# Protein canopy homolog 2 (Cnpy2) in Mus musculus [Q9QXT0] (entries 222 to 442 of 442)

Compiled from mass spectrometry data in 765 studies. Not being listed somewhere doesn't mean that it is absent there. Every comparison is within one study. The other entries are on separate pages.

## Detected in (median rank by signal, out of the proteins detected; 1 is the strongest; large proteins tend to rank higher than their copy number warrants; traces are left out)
- skeletal muscle | rank 1300 of 3300 (15 studies, middle half 1000 to 1500)
- forepaw | rank 1400 of 3500 (1 study)
- γδT17 cells | rank 1800 of 6100 (1 study)
- saliva | rank 1200 of 2700 (1 study)
- Pfa1 embryonic fibroblasts | rank 1000 of 1900 (1 study)
- preosteoclasts | rank 1800 of 5600 (1 study)
- immortalized macrophages | rank 1400 of 3400 (2 studies, 1000 to 1800)
- skin | rank 1200 of 2700 (3 studies, 540 to 1300)
- CT26 cells | rank 1100 of 2100 (1 study)
- bone marrow monocytes | rank 1500 of 4100 (1 study)
- neural progenitor cells | rank 1200 of 2400 (3 studies, 470 to 1200)
- spinal cord | rank 1400 of 3400 (4 studies, 280 to 2900)
- cultured hippocampal neurons | rank 1600 of 4400 (1 study)
- B16 cells | rank 1800 of 5600 (1 study)
- cerebellum | rank 1700 of 4500 (10 studies, middle half 1300 to 1900)
- visceral adipose tissue | rank 2000 of 6300 (2 studies, 1200 to 2700)
- muscle-tendon junction | rank 1400 of 3400 (1 study)
- left ventricle | rank 1700 of 4900 (3 studies, 1200 to 2400)
- MPC3 cells | rank 1300 of 2500 (1 study)
- cortical astrocytes | rank 1500 of 3900 (2 studies, 740 to 2400)
- spermatocytes | rank 2100 of 7000 (1 study)
- lung fibroblasts | rank 2100 of 7100 (1 study)
- gastrocnemius muscle | rank 1600 of 4100 (3 studies, 1200 to 1600)
- skeletal muscle fibers | rank 1100 of 1800 (1 study)
- preMegE bone marrow progenitors | rank 1600 of 4200 (1 study)
- tibialis anterior muscle | rank 1300 of 2500 (2 studies, 1200 to 1300)
- Hoxb8-derived neutrophils | rank 1600 of 3900 (1 study)
- bone marrow | rank 1700 of 4400 (4 studies, 1200 to 3700)
- embryo | rank 1900 of 5400 (2 studies, 1400 to 2300)
- diaphragm | rank 2000 of 6100 (1 study)
- dorsal root ganglion macrophages | rank 1100 of 1900 (1 study)
- proximal colon | rank 2000 of 5900 (1 study)
- heart | rank 1600 of 4100 (26 studies, middle half 1400 to 2200)
- naive CD4+ T cells | rank 1700 of 4200 (2 studies, 1300 to 2100)
- glomeruli | rank 2600 of 9700 (1 study)
- osteoclasts | rank 1500 of 3400 (1 study)
- cerebral cortex | rank 2100 of 6300 (11 studies, middle half 1400 to 2500)
- muscle | rank 1500 of 3500 (2 studies, 1400 to 1600)
- glomerular endothelial cells | rank 1600 of 4000 (1 study)
- testis | rank 1900 of 5500 (8 studies, middle half 1600 to 2300)
- reticulocytes | rank 1300 of 2500 (1 study)
- hippocampus | rank 1800 of 4700 (34 studies, middle half 1500 to 2200)
- colon crypt stem cells | rank 1100 of 1600 (1 study)
- corpus callosum | rank 1900 of 5100 (2 studies, 1100 to 2700)
- LM3 cells | rank 2000 of 5800 (1 study)
- blood plasma | rank 1300 of 2400 (1 study)
- brain | rank 2000 of 5500 (38 studies, middle half 1600 to 2400)
- bone marrow pro/pre-B cells | rank 1800 of 4200 (1 study)
- distal colon | rank 2200 of 6000 (1 study)
- tail tendon | rank 1400 of 2300 (1 study)
- aortic arch | rank 1300 of 1900 (2 studies, 1000 to 1500)
- cardiomyocytes | rank 2200 of 5800 (2 studies, 1400 to 2900)
- marginal zone B cells | rank 2000 of 4900 (1 study)
- splenic marginal zone B cells | rank 2000 of 4900 (1 study)
- full-grown oocytes | rank 1600 of 3200 (2 studies, 1400 to 1800)
- olfactory bulb | rank 1700 of 3600 (3 studies, 1600 to 2200)
- forebrain | rank 2600 of 7600 (1 study)
- midbrain | rank 2100 of 5100 (1 study)
- T-cell blasts | rank 1900 of 4100 (1 study)
- activated splenocytes | rank 2100 of 5000 (1 study)
- spinal cord neural stem cells | rank 2200 of 5400 (1 study)
- heart left ventricle | rank 2000 of 4200 (3 studies, 1500 to 3000)
- cerebrospinal fluid | rank 1500 of 2500 (2 studies, 1500 to 1600)
- colon (Mus musculus with Citrobacter rodentium) | rank 2100 of 4700 (1 study)
- striatum | rank 2400 of 5700 (7 studies, 1700 to 3900)
- RAW264.7 cells (Mus musculus with Streptococcus suis) | rank 1700 of 2800 (1 study)
- lung tumor | rank 2300 of 5000 (2 studies, 1400 to 3200)
- round spermatids | rank 2600 of 6100 (2 studies, 1600 to 3600)
- N9 microglia | rank 2600 of 6300 (1 study)
- blastocyst | rank 2200 of 4400 (3 studies, 1700 to 2900)
- blood myeloid cells | rank 2600 of 6000 (1 study)
- spleen B cells | rank 2600 of 5900 (2 studies, 2500 to 2700)
- E0771 cells | rank 2700 of 6000 (1 study)
- primary neurons | rank 3300 of 9200 (1 study)
- LLC cells | rank 2600 of 5500 (1 study)
- subcutaneous adipose tissue | rank 2800 of 6200 (2 studies, 2100 to 3400)
- late 1-cell embryo | rank 2500 of 5200 (2 studies, 2100 to 3000)
- heart infarct border zone | rank 2000 of 2900 (1 study)
- liver endothelial cells | rank 2400 of 4100 (1 study)
- activated B cells | rank 3300 of 7800 (2 studies, 2900 to 3600)
- oocytes | rank 2200 of 3600 (3 studies, 1300 to 2500)
- thalamus | rank 3500 of 8800 (1 study)
- embryo head | rank 3300 of 7400 (1 study)
- late 2-cell embryo | rank 2800 of 5200 (2 studies, 2400 to 3300)
- MII oocytes | rank 2900 of 5200 (2 studies, 2500 to 3200)
- prefrontal cortex | rank 3000 of 5600 (4 studies, 2400 to 4200)
- Th17 cells | rank 2700 of 4600 (2 studies, 1600 to 3800)
- ML-1 cells | rank 3400 of 7000 (1 study)
- B cells | rank 3200 of 6000 (3 studies, 1700 to 4500)
- B16-F10 cells | rank 4300 of 7400 (1 study)
- MH22a cells | rank 4300 of 6300 (1 study)
- lymph node T cells | rank 4800 of 7000 (1 study)

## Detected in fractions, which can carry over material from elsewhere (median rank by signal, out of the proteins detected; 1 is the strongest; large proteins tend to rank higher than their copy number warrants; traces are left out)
- mesothelial cells, membranes | rank 120 of 6000 (1 study)
- small intestinal epithelial cells, membranes | rank 170 of 6400 (1 study)
- dental epithelium, nucleus | rank 160 of 2000 (1 study)
- primary hepatocytes, culture medium | rank 190 of 2900 (1 study)
- bone marrow, membranes | rank 340 of 8500 (1 study)
- hepatic stellate cells, membranes | rank 420 of 3900 (1 study)
- iKras PDAC cells, OOPS organic phase | rank 360 of 2600 (1 study)
- RAW264.7 cells, extracellular vesicles | rank 220 of 930 (1 study)
- bone marrow-derived dendritic cells, phagosomes | rank 350 of 2300 (1 study)
- kidney, nuclear extract | rank 630 of 7200 (1 study)
- lung, extracellular vesicles | rank 420 of 2600 (1 study)
- small intestinal epithelial cells, cytosol | rank 590 of 4900 (1 study)
- adipocytes, extracellular vesicles | rank 370 of 1800 (1 study)
- brain microvessels, microvascular fragments | rank 860 of 9100 (1 study)
- iKras PDAC cells, RNA-bound proteins (OOPS interface) | rank 480 of 2600 (1 study)
- liver, mitochondria | rank 460 of 2300 (4 studies, 190 to 580)
- liver, nuclear extract | rank 820 of 6500 (1 study)
- liver, cytoplasm | rank 840 of 6600 (1 study)
- gonadal white adipocytes, culture medium | rank 880 of 6900 (1 study)
- mesothelial cells, cytosol | rank 720 of 4200 (1 study)
- brain, extracellular vesicles | rank 620 of 2900 (2 studies, 480 to 760)
- J774 macrophages, light membranes | rank 640 of 3100 (1 study)
- hepatic stellate cells, cytosol | rank 660 of 3100 (1 study)
- frontal cortex, synaptosomes | rank 680 of 3000 (1 study)
- lung, nuclear extract | rank 1100 of 7400 (1 study)
- C2C12 cells, cytoplasm | rank 1000 of 6900 (1 study)
- liver, extracellular matrix | rank 660 of 2800 (1 study)
- stem cells, chromatin | rank 820 of 4300 (1 study)
- skeletal muscle, soluble fraction | rank 720 of 3100 (1 study)
- cortical neuron soma, soma | rank 1000 of 5800 (1 study)
- hippocampus, synaptosomes | rank 1000 of 5600 (2 studies, 890 to 1100)
- cortical cultures, culture medium (Mus musculus with Human alphaherpesvirus 1) | rank 690 of 2600 (1 study)
- brown adipocytes, mitochondria | rank 780 of 3200 (1 study)
- liver, membranes | rank 840 of 3500 (1 study)
- embryonic stem cells, nucleus | rank 920 of 4200 (1 study)
- cortical cultures, culture medium | rank 710 of 2500 (1 study)
- cerebral cortex, synaptosomes | rank 1400 of 8100 (1 study)
- E0771 LM2 cells, plasma membrane | rank 930 of 3300 (1 study)
- hippocampus, cytosol | rank 1400 of 7800 (1 study)
- cerebral cortex, cytosol | rank 1500 of 8200 (1 study)
- GT1-7 cells, mitochondria | rank 1000 of 3400 (1 study)
- pancreas, soluble fraction | rank 1100 of 4000 (1 study)
- inferior colliculus, synaptosome-enriched P2 fraction | rank 1300 of 4700 (1 study)
- bone marrow, cytoplasm | rank 1800 of 8000 (1 study)

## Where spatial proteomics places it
- endoplasmic reticulum | cortical neurons, primary neurons
- endoplasmic reticulum and golgi apparatus | E14TG2a cells

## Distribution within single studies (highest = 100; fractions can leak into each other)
- liver 100, kidney 58, brain 40
- lung 100, kidney 51, thymus 36, spleen 19
- blastocyst 100, late 1-cell embryo 73, MII oocytes 65, late 2-cell embryo 59, down to morula 19
- liver 100, kidney 65, brain 40
- liver 100, subcutaneous white adipose tissue 68, gonadal adipose tissue 61, kidney 59, down to bone marrow 7
- dorsal root ganglion 100, paw skin 67, sciatic nerve 59, dorsal spinal cord 36
- fractions of 4T1 cells: motile vesicles 100, blebbisomes 17, 2800 g pellet 17, large extracellular vesicles 8, down to small extracellular vesicles 1

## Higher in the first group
- low-quality vs standard-quality feeder layer, medium at 6 h — conditioned medium of lethally irradiated mouse 3T3-J2 fibroblast feeder cells — 3.2x (n=3)
- trametinib plus nintedanib (7 days) vs untreated — secreted proteins in concentrated culture supernatant of mouse 9091 pancreatic cancer cells — 2.3x (n=3)
- high-fat diet vs normal chow diet — aorta arch of adult male Ldlr-/- mice — 1.8x (n=5)
- high-fat diet vs regular chow diet, 6 months — aorta of Ldlr-deficient mice — 5.6x (n=4)
- activated vs naive — primary B cells from mouse lymph nodes — 2.3x (n=3)
- LPS and IL-4 (24 h) vs naive — CD19+ B cells sorted from lymph nodes of adult C57BL/6 mice — 1.5x (n=3)
- blastocyst vs full-grown oocyte — blastocysts from C57BL/6J female x PWK/PhJ male mice, cultured in vitro from 8-cell embryos vs full-grown oocytes of C57BL/6J female mice — 3.1x (n=2)
- insulin (10 nM, 6 h) vs untreated — conditioned serum-free medium of differentiated C2C12 myotubes — 2x (n=5)
- Ant2 knockout vs wild type — CD8 T cells from spleen of mice — quantified only in Ant2 knockout (n=5)
- neonatal vs normal-hearing adult — cochleae of male BALB/c mice vs cochleae of adult male BALB/c mice — 2.7x (n=3)
- serum/LIF steady state vs 2iL ground state — mouse E14Tg2a embryonic stem cells — 1.5x (n=3)
- Elp3 knockout vs control, both DMSO — mouse EPP2 pancreatic cancer cells with doxycycline-induced Cas9 — 1.9x (n=5)
- 50 nM rapamycin (40 h) vs DMSO in control cells — mouse EPP2 pancreatic cancer cells with doxycycline-induced Cas9 — 1.7x (n=5)
- 50 nM rapamycin (40 h) vs DMSO in Ctu1 knockout cells — mouse EPP2 pancreatic cancer cells with doxycycline-induced Cas9 — 1.8x (n=5)
- 48 h vs 0 h — mouse embryonic stem cell-derived gastruloids — 1.6x (n=3)
- 72 h vs 0 h — mouse embryonic stem cell-derived gastruloids — 2.1x (n=3)
- 96 h vs 0 h — mouse embryonic stem cell-derived gastruloids — 2.1x (n=3)
- 120 h vs 0 h — mouse embryonic stem cell-derived gastruloids — 2.2x (n=3)
- heterozygous Chchd10 mutant knock-in vs wild type — heart tissue of mice — 2.5x (n=4)
- cardiac-specific Cox10 knockout vs wild type — heart of young mice — 1.4x (n=5)
- AAV wild-type Rbm20 vs PBS, in wild-type mice — hearts of mice — 1.7x (n=4)
- Rbm20-R636Q homozygous (DCM) vs wild type, both given PBS — hearts of mice — 1.9x (n=4)
- high-fat diet-induced obesity vs chow-fed control — inguinal white adipose tissue of adult male C57BL/6J mice — 2.5x (n=5)
- DEN-induced tumor vs saline-treated liver — mitochondria isolated from liver of adult C3H/HeJ mice — 1.6x (n=8)
- DEN-induced tumor vs nontumor tissue of DEN-treated mice — mitochondria isolated from liver of adult C3H/HeJ mice — 2x (n=9)
- CDAHFD vs regular chow — liver of mice — 1.5x (n=6)
- hepatocyte-specific Atg7 knockout vs control — cytoplasmic fraction of livers from 3-month-old C57BL/6 mice — 1.9x
- hepatocyte Atg7 knockout with p62 S351A vs control — cytoplasmic fraction of livers from 3-month-old C57BL/6 mice — 1.7x
- hepatocyte Atg7 knockout with p62 T352A vs control — cytoplasmic fraction of livers from 3-month-old C57BL/6 mice — 1.7x
- APP NL-G-F knock-in vs wild type, 12 months old — CD11b-positive microglia isolated from cerebrum of mice — 1.6x (n=3)
- 4F mini-oocytes (day 21) vs in vivo fully grown oocytes — oocyte-like cells (mini-oocytes) induced in culture from mouse embryonic stem cells vs fully grown oocytes collected from ovaries of mice — 4x (n=3)
- 8F mini-oocytes (day 21) vs in vivo fully grown oocytes — oocyte-like cells (mini-oocytes) induced in culture from mouse embryonic stem cells vs fully grown oocytes collected from ovaries of mice — 2.9x (n=3)
- valinomycin with oleic acid vs valinomycin alone — mouse NIH-3T3 fibroblasts — 1.6x (n=3)
- beta-cell Atg7 knockout vs littermate control — islets of Langerhans from young adult mice — 2x (n=3)
- smooth muscle-specific LRP1 knockout vs wild type — superior mesenteric artery of 14-week-old mice — 3.2x (n=4)
- embryonic day 14.5 vs embryonic day 12.5 — laser-capture microdissected tail tendon bundles of C57BL/6 mouse embryos — 3.5x (n=3)
- proximal tubule megalin deletion vs Cre-negative control, before cardiac arrest and CPR — 24 h urine collections from adult LRP2(fl/fl);apoE-Cre mice — 5.8x (n=2)

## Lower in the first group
- 8-cell embryo vs 4-cell embryo — mouse oocytes and preimplantation embryos — 2.1x (n=3)
- high-fat diet vs normal chow diet — interscapular brown adipose tissue of mice — 1.6x (n=4)
- DSS colitis day 80 vs healthy — decellularized extracellular matrix of colon from mice — 9x (n=5)
- day 3 vs day 0 of reprogramming, CYLD-deficient — mouse embryonic fibroblasts and early iPSC colonies during reprogramming with Yamanaka factors — 1.9x (n=3)
- day 4 neutrophils vs day 0 progenitors, control cells — neutrophils differentiated from mouse Hoxb8 cells for 4 days vs mouse Hoxb8 cell-derived progenitors, before differentiation — 1.8x (n=3)
- LPS (24 h) vs untreated, in MARCKS knockout cells — immortalized mouse macrophages with CRISPR MARCKS knockout — 1.6x (n=3)
- liver-specific Lonp1 knockout vs wild type — liver of mice — 1.9x (n=3)
- monocytic MDSC vs TAM — purified monocytic myeloid-derived suppressor cells differentiated ex vivo from bone marrow of C57BL/6 mice vs ex vivo differentiated bone marrow-derived myeloid cells of C57BL/6 mice cultured in B16F0-MCSF conditioned medium — 8.1x (n=3)
- Erk1 R84S vs wild-type Erk1, day 3 — NIH3T3 mouse fibroblast stable clones expressing human Erk1 — 1.7x (n=3)
- postnatal day 5 vs day 2 — oocytes isolated from mouse ovaries — 1.6x (n=6)
- 24 h 2D culture of primary hepatocytes vs whole liver — primary hepatocytes isolated from liver of adult male C57BL/6NTac mice and 2D-cultured vs liver of adult male C57BL/6NTac mice — 1.7x (n=8)

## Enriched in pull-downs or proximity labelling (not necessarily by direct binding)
- EU-labelled vs no-EU control, 2 h of NANOG degradation — EU-RNA click-chemistry pull-downs from mouse embryonic stem cells — quantified only in EU 2 h (n=3)
- EU-labelled vs no-EU control, 6 h of NANOG degradation — EU-RNA click-chemistry pull-downs from mouse embryonic stem cells — quantified only in EU 6 h (n=3)
- biotin added vs no biotin, after yeast cell uptake — streptavidin pull-downs from mouse MuTuDC dendritic cells expressing TurboID-IRAP — quantified only in with biotin (n=4)

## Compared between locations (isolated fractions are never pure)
- MoVes vs small EVs — extracellular vesicles from mouse 4T1 breast cancer cells — 90x higher (n=3)
- MoVes vs large EVs — extracellular vesicles from mouse 4T1 breast cancer cells — 11x higher (n=3)
- pericentric heterochromatin vs whole nuclei, brain — Mus musculus brain — quantified only in brain nuclei (n=3)
- isolated brain endothelial cells vs full brain tissue — Mus musculus — 4.8x higher (n=4)
- secretory progenitors and deep crypt secretory cells vs stem cells — Mus musculus — 2x higher (n=3)
- dorsal spinal cord vs dorsal root ganglia — Mus musculus — 2.6x lower (n=6)
- kidney vs brain — Mus musculus — 1.4x higher (n=2)
- kidney vs brain — Mus musculus — 1.6x higher (n=2)
- lobule layer 8 vs lobule layer 1 — hepatocytes sorted by CD73 and E-cadherin from mouse liver — 1.6x lower (n=5)
- liver vs brain — Mus musculus — 2.5x higher (n=2)
- pericentric heterochromatin vs whole nuclei, liver — Mus musculus liver — quantified only in liver nuclei (n=3)
- lung vs kidney — Mus musculus — 1.7x higher (n=3)
- lung vs liver — Mus musculus membranes — 19x lower (n=3)
- mesangial cells vs endothelial cells — Mus musculus — 1.8x higher (n=5)
- pDC vs cDC1 — Mus musculus — 1.5x higher (n=4)
- pDC vs cDC2 — Mus musculus — 2.2x higher (n=4)
- right atrium vs right ventricle — heart tissue of mice — 1.5x higher (n=3)
- epithelial cell-enriched fraction vs whole jejunum tissue — Mus musculus — 1.6x higher (n=9)
- exosomes vs parental cell lysate — Mus musculus T-cell blasts — 2x higher (n=3)
- TIS vs parental cell lysate — Mus musculus T-cell blasts — 2.8x lower (n=3)
- exosomes vs parental cell lysate — Mus musculus T-cell blasts — quantified only in CD8 T cells (n=3)
- thymus vs spleen — Mus musculus — 1.7x higher (n=3)

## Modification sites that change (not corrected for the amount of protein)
- S115 phosphorylation (Q9QXT0): dexamethasone vs untreated, both unstimulated — mouse 3T3-L1 adipocytes differentiated in culture — 2.5x higher (n=4)
- S65 phosphorylation (Q9QXT0): wild-type ULK1 vs kinase-dead ULK1 — mouse embryonic fibroblast lysate immobilized on beads, on-bead in vitro kinase assay — 61x higher (n=3)